## beta-Glycerophosphoric acid

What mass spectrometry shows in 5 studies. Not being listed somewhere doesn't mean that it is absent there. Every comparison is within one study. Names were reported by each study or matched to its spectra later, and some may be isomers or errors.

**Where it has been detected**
brain (Danio rerio) — 1 study
eye (Danio rerio) — 1 study
fin (Danio rerio) — 1 study
heart (Danio rerio) — 1 study
intestine (Danio rerio) — 1 study
liver (Danio rerio) — 1 study
muscle (Danio rerio) — 1 study
blood serum (Danio rerio) — 1 study
HEK293 cells (Homo sapiens) — 1 study
kidney (Mus musculus) — 1 study
blood plasma (Mus musculus) — 1 study
brain (Mus musculus) — 1 study
liver (Mus musculus) — 1 study
HY15549 cells (Mus musculus) — 1 study
INS-1 832/13 cells (Rattus norvegicus) — 1 study

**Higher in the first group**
20 mM N-methyl-arginine vs PBS vehicle, in sgTomato control cells — human HEK293 cells grown in DMEM with 10% dialyzed FBS — 4.8-fold (n=3)
20 mM N-methyl-arginine vs PBS vehicle, in ALDH7A1 knockout cells — human HEK293 cells grown in DMEM with 10% dialyzed FBS — 4.8-fold (n=3)
SNAT2 knockout (no doxycycline) vs SNAT2 re-expressed (doxycycline) — mouse HY15549 iSNAT2 KPC pancreatic cancer cells (endogenous Slc38a2 deleted, dox-inducible human SLC38A2) — 7.5-fold (n=5)
antimicrobials vs untreated control — liver of adult zebrafish — 2.3-fold (n=8)